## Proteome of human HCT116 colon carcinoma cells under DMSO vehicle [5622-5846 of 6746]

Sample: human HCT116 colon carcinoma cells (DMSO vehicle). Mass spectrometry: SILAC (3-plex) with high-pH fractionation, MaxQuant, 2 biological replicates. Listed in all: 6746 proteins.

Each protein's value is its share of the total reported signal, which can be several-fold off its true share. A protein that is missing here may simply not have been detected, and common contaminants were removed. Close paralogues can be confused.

• ATAT1 Alpha-tubulin N-acetyltransferase 1 [Q5SQI0]: 2 ppm, seen in 1 of 2
• PDK3 [Pyruvate dehydrogenase (acetyl-transferring)] kinase isozyme 3, mitochondrial [Q15120]: 2 ppm
• SLC27A6 Long-chain fatty acid transport protein 6 [Q9Y2P4]: 2 ppm
• INTS15 Integrator complex subunit 15 [Q96N11]: 2 ppm
• SAC3D1 SAC3 domain-containing protein 1 [F8WC89]: 2 ppm
• PTOV1 Prostate tumor-overexpressed gene 1 protein [Q86YD1]: 2 ppm
• MOB4 MOB-like protein phocein [Q9Y3A3]: 2 ppm
• ANXA10 Annexin A10 [Q9UJ72]: 2 ppm
• DHRS1 Dehydrogenase/reductase SDR family member 1 [Q96LJ7]: 2 ppm
• NAXD ATP-dependent (S)-NAD(P)H-hydrate dehydratase [Q8IW45]: 2 ppm
• B4GALT3 Beta-1,4-galactosyltransferase 3 [O60512]: 2 ppm
• RPS6KB2 Ribosomal protein S6 kinase beta-2 [Q9UBS0]: 2 ppm
• LACTB Serine beta-lactamase-like protein LACTB, mitochondrial [P83111]: 2 ppm
• TTPAL Alpha-tocopherol transfer protein-like [Q9BTX7]: 2 ppm
• SLC4A2 Anion exchange protein [J3KNG9]: 2 ppm, seen in 1 of 2
• SLC25A25 Mitochondrial adenyl nucleotide antiporter SLC25A25 [Q6KCM7]: 2 ppm
• CLMN Calmin [Q96JQ2]: 2 ppm
• RAB27A Ras-related protein Rab-27A [P51159]: 2 ppm
• UBE2B E2 ubiquitin-conjugating enzyme [H0Y9V2]: 2 ppm, seen in 1 of 2
• DTL Denticleless protein homolog [F5GZ90]: 2 ppm
• RAD9A Cell cycle checkpoint control protein RAD9A [Q99638]: 2 ppm, seen in 1 of 2
• ZFX Zinc finger X-chromosomal protein [P17010]: 2 ppm
• SIRT5 NAD-dependent protein deacylase sirtuin-5, mitochondrial [Q9NXA8]: 2 ppm, seen in 1 of 2
• MUL1 Mitochondrial ubiquitin ligase activator of NFKB 1 [Q969V5]: 2 ppm, seen in 1 of 2
• ANKRD50 Ankyrin repeat domain-containing protein 50 [Q9ULJ7]: 2 ppm, seen in 1 of 2
• HPSE Heparanase [Q9Y251]: 2 ppm
• BTBD1 BTB/POZ domain-containing protein 1 [Q9H0C5]: 2 ppm, seen in 1 of 2
• RHOBTB3 Rho-related BTB domain-containing protein 3 [O94955]: 2 ppm
• ANAPC10 Anaphase-promoting complex subunit 10 [Q9UM13]: 2 ppm
• TRIM11 E3 ubiquitin-protein ligase TRIM11 [R4GMV1]: 2 ppm
• SESN2 Sestrin-2 [P58004]: 2 ppm
• SLC39A3 Zinc transporter ZIP3 [F5H385]: 2 ppm, seen in 1 of 2
• COA1 Cytochrome c oxidase assembly factor 1 [C9J6J1]: 2 ppm, seen in 1 of 2
• AMD1 S-adenosylmethionine decarboxylase proenzyme [P17707]: 1.9 ppm, seen in 1 of 2
• RXRA Retinoic acid receptor RXR-alpha [P19793]: 1.9 ppm
• UBE2L6 Ubiquitin/ISG15-conjugating enzyme E2 L6 [O14933]: 1.9 ppm
• MYO1G Unconventional myosin-Ig [B0I1T2]: 1.9 ppm, seen in 1 of 2
• POM121 Nuclear envelope pore membrane protein POM 121 [Q96HA1]: 1.9 ppm
• C1GALT1 Glycoprotein-N-acetylgalactosamine 3-beta-galactosyltransferase 1 [Q9NS00]: 1.9 ppm
• RNF185 [A9X3U0]: 1.9 ppm
• HPS3 Hermansky-Pudlak syndrome 3 protein [G5E9V4]: 1.9 ppm
• ELF2 ETS-related transcription factor Elf-2 [Q15723]: 1.9 ppm
• TNRC6C Trinucleotide repeat-containing gene 6C protein [Q9HCJ0]: 1.9 ppm
• POGK Pogo transposable element with KRAB domain [Q9P215]: 1.9 ppm
• ZIC1 Zinc finger protein ZIC 1 [Q15915]: 1.9 ppm, seen in 1 of 2
• CDK5RAP2 CDK5 regulatory subunit-associated protein 2 [Q96SN8]: 1.9 ppm
• SEL1L3 Protein sel-1 homolog 3 [Q68CR1]: 1.9 ppm
• GPRIN1 G protein-regulated inducer of neurite outgrowth 1 [Q7Z2K8]: 1.9 ppm, seen in 1 of 2
• PRDM10 PR domain zinc finger protein 10 [Q9NQV6]: 1.9 ppm
• CENPQ Centromere protein Q [Q7L2Z9]: 1.9 ppm
• CCDC32 Coiled-coil domain-containing protein 32 [Q9BV29]: 1.9 ppm, seen in 1 of 2
• GALNT3 Polypeptide N-acetylgalactosaminyltransferase 3 [Q14435]: 1.9 ppm
• ULK3 Serine/threonine-protein kinase ULK3 [Q6PHR2]: 1.9 ppm
• HINT3 Adenosine 5'-monophosphoramidase HINT3 [Q9NQE9]: 1.9 ppm
• BLTP3A Bridge-like lipid transfer protein family member 3A [Q6BDS2]: 1.9 ppm, seen in 1 of 2
• IFI35 Interferon-induced 35 kDa protein [P80217]: 1.9 ppm
• EME1 Structure-specific endonuclease subunit EME1 [Q96AY2]: 1.9 ppm, seen in 1 of 2
• YIPF6 Protein YIPF6 [Q96EC8]: 1.9 ppm, seen in 1 of 2
• PIK3R1 Phosphatidylinositol 3-kinase regulatory subunit alpha [P27986]: 1.9 ppm
• PLEKHM2 Pleckstrin homology domain-containing family M member 2 [Q8IWE5]: 1.9 ppm
• IMPA2 Inositol monophosphatase 2 [O14732]: 1.9 ppm
• HECTD4 Probable E3 ubiquitin-protein ligase HECTD4 [Q9Y4D8]: 1.9 ppm
• MTERF4 Transcription termination factor 4, mitochondrial [Q7Z6M4]: 1.9 ppm
• LRATD2 Protein LRATD2 [Q96KN1]: 1.9 ppm
• NBEAL1 Neurobeachin-like protein 1 [Q6ZS30]: 1.9 ppm, seen in 1 of 2
• AJUBA LIM domain-containing protein ajuba [Q96IF1]: 1.9 ppm
• SEC14L4 SEC14-like protein 4 [Q9UDX3]: 1.9 ppm
• MTCL2 Microtubule cross-linking factor 2 [O94964]: 1.9 ppm
• TUBE1 Tubulin epsilon chain [Q9UJT0]: 1.9 ppm
• STN1 CST complex subunit STN1 [Q9H668]: 1.8 ppm
• HOXB4 Homeobox protein Hox-B4 [P17483]: 1.8 ppm, seen in 1 of 2
• C9JAW5 HIG1 domain-containing protein: 1.8 ppm, seen in 1 of 2
• RAB6B Ras-related protein Rab-6B [Q9NRW1]: 1.8 ppm
• BCKDHA [F5H5P2]: 1.8 ppm, seen in 1 of 2
• MAD2L1BP MAD2L1-binding protein [Q15013]: 1.8 ppm
• POLR3G RNA polymerase III subunit G [D6R9U7]: 1.8 ppm, seen in 1 of 2
• IGSF3 Immunoglobulin superfamily member 3 [O75054]: 1.8 ppm
• PAPOLG Poly(A) polymerase gamma [Q9BWT3]: 1.8 ppm
• VSNL1 Visinin-like protein 1 [P62760]: 1.8 ppm
• MRE11 Double-strand break repair protein [F8W7U8]: 1.8 ppm, seen in 1 of 2
• ANKRD52 Serine/threonine-protein phosphatase 6 regulatory ankyrin repeat subunit C [Q8NB46]: 1.8 ppm
• NKIRAS2 NF-kappa-B inhibitor-interacting Ras-like protein 2 [Q9NYR9]: 1.8 ppm
• SREK1IP1 Protein SREK1IP1 [Q8N9Q2]: 1.8 ppm, seen in 1 of 2
• RAB22A Ras-related protein Rab-22A [Q9UL26]: 1.8 ppm, seen in 1 of 2
• KDM4A Lysine-specific demethylase 4A [O75164]: 1.8 ppm
• MOSPD2 Motile sperm domain-containing protein 2 [R4GMN1]: 1.8 ppm, seen in 1 of 2
• CMTM4 CKLF-like MARVEL transmembrane domain-containing protein 4 [J3QRP2]: 1.8 ppm, seen in 1 of 2
• RAD17 Cell cycle checkpoint protein RAD17 [O75943]: 1.8 ppm
• DOCK4 Dedicator of cytokinesis protein 4 [Q8N1I0]: 1.8 ppm, seen in 1 of 2
• CCNC Cyclin-C [E5RFX8]: 1.8 ppm
• CRAT Carnitine O-acetyltransferase [P43155]: 1.8 ppm
• FHIT Bis(5'-adenosyl)-triphosphatase [P49789]: 1.8 ppm
• SLC19A1 Reduced folate transporter [P41440]: 1.8 ppm
• PEX1 Peroxisomal ATPase PEX1 [O43933]: 1.8 ppm
• MIEF1 Mitochondrial dynamics protein MIEF1 [Q9NQG6]: 1.8 ppm
• MLYCD Malonyl-CoA decarboxylase, mitochondrial [O95822]: 1.8 ppm
• CBR4 3-oxoacyl-[acyl-carrier-protein] reductase [Q8N4T8]: 1.8 ppm
• PUSL1 tRNA pseudouridine synthase-like 1 [Q8N0Z8]: 1.8 ppm
• LMO7 LIM domain only protein 7 [H0YDQ3]: 1.8 ppm
• SIX4 Homeobox protein SIX4 [Q9UIU6]: 1.8 ppm, seen in 1 of 2
• CRACR2A EF-hand calcium-binding domain-containing protein 4B [Q9BSW2]: 1.8 ppm
• EXTL3 Exostosin-like 3 [O43909]: 1.8 ppm, seen in 1 of 2
• RCOR3 REST corepressor 3 [Q9P2K3]: 1.8 ppm
• RNF220 E3 ubiquitin-protein ligase RNF220 [Q5TDE7]: 1.8 ppm
• FGD4 FYVE, RhoGEF and PH domain-containing protein 4 [Q96M96]: 1.8 ppm
• DDX58 Probable ATP-dependent RNA helicase DDX58 [A2A376]: 1.8 ppm
• WDR7 WD repeat-containing protein 7 [Q9Y4E6]: 1.8 ppm
• NEK3 Serine/threonine-protein kinase Nek3 [P51956]: 1.8 ppm
• GOLGA7 Golgin subfamily A member 7 [Q7Z5G4]: 1.8 ppm, seen in 1 of 2
• PPDPF Pancreatic progenitor cell differentiation and proliferation factor [Q9H3Y8]: 1.8 ppm
• NR2F6 Nuclear receptor subfamily 2 group F member 6 [P10588]: 1.8 ppm
• RBL1 Retinoblastoma-like protein 1 [P28749]: 1.7 ppm
• NABP2 SOSS complex subunit B1 [Q9BQ15]: 1.7 ppm, seen in 1 of 2
• GCOM2 [Q9BZD3]: 1.7 ppm, seen in 1 of 2
• STK11 Serine/threonine-protein kinase STK11 [Q15831]: 1.7 ppm
• CNNM2 Metal transporter CNNM2 [Q9H8M5]: 1.7 ppm
• VARS2 Valine--tRNA ligase, mitochondrial [A0A140T8Y0]: 1.7 ppm
• GTPBP8 GTP-binding protein 8 [C9J8V5]: 1.7 ppm
• ALG11 GDP-Man:Man(3)GlcNAc(2)-PP-Dol alpha-1,2-mannosyltransferase [Q2TAA5]: 1.7 ppm
• DNAJC15 DnaJ homolog subfamily C member 15 [Q9Y5T4]: 1.7 ppm
• ALS2 Alsin [Q96Q42]: 1.7 ppm, seen in 1 of 2
• UNC119 Protein unc-119 homolog A [Q13432]: 1.7 ppm
• GPR89B Golgi pH regulator B [P0CG08]: 1.7 ppm, seen in 1 of 2
• HEMK2 Methyltransferase HEMK2 [Q9Y5N5]: 1.7 ppm
• SEPTIN3 Neuronal-specific septin-3 [B1AHR1]: 1.7 ppm
• MTMR3 Myotubularin related protein 3, isoform CRA [G5E953]: 1.7 ppm
• NTHL1 Endonuclease III-like protein 1 [P78549]: 1.7 ppm
• TBCEL Tubulin-specific chaperone cofactor E-like protein [Q5QJ74]: 1.7 ppm
• CASKIN2 Caskin-2 [Q8WXE0]: 1.7 ppm
• TNKS2 Poly [ADP-ribose] polymerase tankyrase-2 [Q9H2K2]: 1.7 ppm
• CORO1A Coronin-1A [P31146]: 1.7 ppm
• PLSCR1 Phospholipid scramblase [C9J7K9]: 1.7 ppm, seen in 1 of 2
• UEVLD Ubiquitin-conjugating enzyme E2 variant 3 [Q8IX04]: 1.7 ppm
• MCL1 Induced myeloid leukemia cell differentiation protein Mcl-1 [Q07820]: 1.7 ppm
• RAB33B Ras-related protein Rab-33B [Q9H082]: 1.7 ppm, seen in 1 of 2
• SLC31A1 High affinity copper uptake protein 1 [O15431]: 1.7 ppm, seen in 1 of 2
• METTL17 Ribosome assembly protein METTL17, mitochondrial [Q9H7H0]: 1.7 ppm
• HAS3 Hyaluronan synthase 3 [O00219]: 1.7 ppm
• CCDC186 Coiled-coil domain-containing protein 186 [Q7Z3E2]: 1.7 ppm
• PTPRK Receptor-type tyrosine-protein phosphatase kappa [Q5TG12]: 1.7 ppm, seen in 1 of 2
• DIPK2A Divergent protein kinase domain 2A [Q8NDZ4]: 1.7 ppm
• LIN9 Lin-9 DREAM MuvB core complex component [C9J5J4]: 1.7 ppm, seen in 1 of 2
• USP46 Ubiquitin carboxyl-terminal hydrolase 46 [H7BZK6]: 1.7 ppm
• SAV1 Protein salvador homolog 1 [Q9H4B6]: 1.7 ppm
• DIP2C [E7EPU2]: 1.7 ppm, seen in 1 of 2
• MBNL2 Muscleblind-like protein 2 [Q5VZF2]: 1.7 ppm
• CYSTM1 Cysteine-rich and transmembrane domain-containing protein 1 [Q9H1C7]: 1.7 ppm, seen in 1 of 2
• ZNF668 Zinc finger protein 668 [Q96K58]: 1.7 ppm
• SLCO4A1 Solute carrier organic anion transporter family member [E1P5H9]: 1.7 ppm, seen in 1 of 2
• KLHL42 Kelch-like protein 42 [F5H523]: 1.7 ppm, seen in 1 of 2
• NCK2 Cytoplasmic protein NCK2 [O43639]: 1.7 ppm, seen in 1 of 2
• TERF1 Telomeric repeat-binding factor 1 [P54274]: 1.6 ppm
• PHKG2 Phosphorylase b kinase gamma catalytic chain, liver/testis isoform [P15735]: 1.6 ppm
• KDM5C Lysine-specific demethylase 5C [P41229]: 1.6 ppm
• RAI1 Retinoic acid-induced protein 1 [Q7Z5J4]: 1.6 ppm
• RASA3 Ras GTPase-activating protein 3 [Q14644]: 1.6 ppm
• ARL14EP ARL14 effector protein [Q8N8R7]: 1.6 ppm
• LIN54 Protein lin-54 homolog [Q6MZP7]: 1.6 ppm
• ATG13 Autophagy-related protein 13 [O75143]: 1.6 ppm
• ALKBH8 tRNA (carboxymethyluridine(34)-5-O)-methyltransferase ALKBH8 [Q96BT7]: 1.6 ppm
• SC5D Lathosterol oxidase [O75845]: 1.6 ppm, seen in 1 of 2
• MCC MCC regulator of WNT signaling pathway [D6REY2]: 1.6 ppm, seen in 1 of 2
• TRMT13 tRNA:m(4)X modification enzyme TRM13 homolog [Q9NUP7]: 1.6 ppm
• RBMXL1 RNA binding motif protein, X-linked-like-1 [Q96E39]: 1.6 ppm
• STYX Serine/threonine/tyrosine-interacting protein [Q8WUJ0]: 1.6 ppm
• GPAM Glycerol-3-phosphate acyltransferase 1, mitochondrial [Q5VW52]: 1.6 ppm
• CEP170B Centrosomal protein of 170 kDa protein B [Q9Y4F5]: 1.6 ppm, seen in 1 of 2
• NDUFAF7 Protein arginine methyltransferase NDUFAF7, mitochondrial [Q7L592]: 1.6 ppm
• GTF3C6 General transcription factor 3C polypeptide 6 [Q969F1]: 1.6 ppm, seen in 1 of 2
• DOK1 Docking protein 1 [Q99704]: 1.6 ppm
• PTEN Phosphatidylinositol 3,4,5-trisphosphate 3-phosphatase and dual-specificity protein phosphatase PTEN [P60484]: 1.6 ppm
• ZNF708 Zinc finger protein 708 [P17019]: 1.6 ppm, seen in 1 of 2
• EAF1 ELL-associated factor 1 [Q96JC9]: 1.6 ppm, seen in 1 of 2
• PAAF1 Proteasomal ATPase-associated factor 1 [F5H5D4]: 1.6 ppm
• TMEM68 DGAT1/2-independent enzyme synthesizing storage lipids [Q96MH6]: 1.6 ppm
• SLC25A40 Mitochondrial glutathione transporter SLC25A40 [Q8TBP6]: 1.6 ppm
• DOCK6 Dedicator of cytokinesis protein 6 [Q96HP0]: 1.6 ppm
• POMGNT2 Protein O-linked-mannose beta-1,4-N-acetylglucosaminyltransferase 2 [Q8NAT1]: 1.6 ppm
• CCDC71 Coiled-coil domain-containing protein 71 [Q8IV32]: 1.6 ppm
• SPTBN2 Spectrin beta chain, non-erythrocytic 2 [O15020]: 1.6 ppm, seen in 1 of 2
• SHROOM3 Protein Shroom3 [Q8TF72]: 1.6 ppm, seen in 1 of 2
• SAP30 Histone deacetylase complex subunit SAP30 [O75446]: 1.6 ppm, seen in 1 of 2
• ARAP3 Arf-GAP with Rho-GAP domain, ANK repeat and PH domain-containing protein 3 [Q8WWN8]: 1.6 ppm
• WDR37 WD repeat-containing protein 37 [Q9Y2I8]: 1.6 ppm, seen in 1 of 2
• NFIX Nuclear factor 1 [C9JWJ8]: 1.6 ppm, seen in 1 of 2
• CMTM6 CKLF-like MARVEL transmembrane domain-containing protein 6 [Q9NX76]: 1.6 ppm
• TRIM59 [H3BRJ5]: 1.6 ppm, seen in 1 of 2
• RLF Zinc finger protein Rlf [Q13129]: 1.6 ppm
• BORCS6 BLOC-1-related complex subunit 6 [Q96GS4]: 1.6 ppm
• PUS3 tRNA pseudouridine(38/39) synthase [Q9BZE2]: 1.6 ppm
• PLEKHF1 Pleckstrin homology domain-containing family F member 1 [K7ELB8]: 1.6 ppm, seen in 1 of 2
• SETMAR Histone-lysine N-methyltransferase SETMAR [Q53H47]: 1.6 ppm
• TFAP4 Transcription factor AP-4 [Q01664]: 1.6 ppm
• CDK17 Cyclin-dependent kinase 17 [F5H6Z0]: 1.6 ppm
• PHF20L1 PHD finger protein 20-like protein 1 [E9PM57]: 1.6 ppm
• NUMBL Numb-like protein [Q9Y6R0]: 1.6 ppm
• ESCO2 N-acetyltransferase ESCO2 [H0YB88]: 1.6 ppm
• FOXC1 Forkhead box protein C1 [Q12948]: 1.6 ppm
• BANP Protein BANP [Q8N9N5]: 1.6 ppm
• ARRDC1 Arrestin domain-containing protein 1 [Q5T370]: 1.5 ppm
• ZNF800 Zinc finger protein 800 [Q2TB10]: 1.5 ppm
• PPCDC Phosphopantothenoylcysteine decarboxylase [Q96CD2]: 1.5 ppm
• XYLT1 Xylosyltransferase 1 [Q86Y38]: 1.5 ppm, seen in 1 of 2
• ABHD14A-ACY1 Aminoacylase-1 [C9JMV9]: 1.5 ppm, seen in 1 of 2
• TMEM147 BOS complex subunit TMEM147 [Q9BVK8]: 1.5 ppm, seen in 1 of 2
• WDR47 WD repeat-containing protein 47 [O94967]: 1.5 ppm
• APPL2 DCC-interacting protein 13-beta [Q8NEU8]: 1.5 ppm
• PRR12 Proline-rich protein 12 [Q9ULL5]: 1.5 ppm
• CCDC97 Coiled-coil domain-containing protein 97 [Q96F63]: 1.5 ppm
• PPP1R11 E3 ubiquitin-protein ligase PPP1R11 [O60927]: 1.5 ppm
• PRAME Melanoma antigen preferentially expressed in tumors [P78395]: 1.5 ppm
• CRYBG3 Very large A-kinase anchor protein [Q68DQ2]: 1.5 ppm
• ZBTB1 Zinc finger and BTB domain-containing protein 1 [Q9Y2K1]: 1.5 ppm, seen in 1 of 2
• C18orf21 UPF0711 protein C18orf21 [Q32NC0]: 1.5 ppm
• SMARCA2 SWI/SNF-related matrix-associated actin-dependent regulator of chromatin subfamily A member 2 [P51531]: 1.5 ppm
• RABGAP1L Rab GTPase-activating protein 1-like [Q5R372]: 1.5 ppm
• TRMT61B tRNA (adenine(58)-N(1))-methyltransferase, mitochondrial [Q9BVS5]: 1.5 ppm, seen in 1 of 2
• RABIF Guanine nucleotide exchange factor MSS4 [P47224]: 1.5 ppm, seen in 1 of 2
• C14orf119 Uncharacterized protein C14orf119 [Q9NWQ9]: 1.5 ppm, seen in 1 of 2
• DNMT3B DNA (cytosine-5)-methyltransferase 3B [Q9UBC3]: 1.5 ppm
• RTN4RL2 Reticulon 4 receptor like 2 [G3V1D7]: 1.5 ppm, seen in 1 of 2
• MAFF Transcription factor MafF [Q9ULX9]: 1.5 ppm
• DVL3 Segment polarity protein dishevelled homolog DVL-3 [Q92997]: 1.5 ppm, seen in 1 of 2
• NFKBIE NF-kappa-B inhibitor epsilon [Q7LC14]: 1.5 ppm
• ZDHHC7 Palmitoyltransferase ZDHHC7 [Q9NXF8]: 1.5 ppm, seen in 1 of 2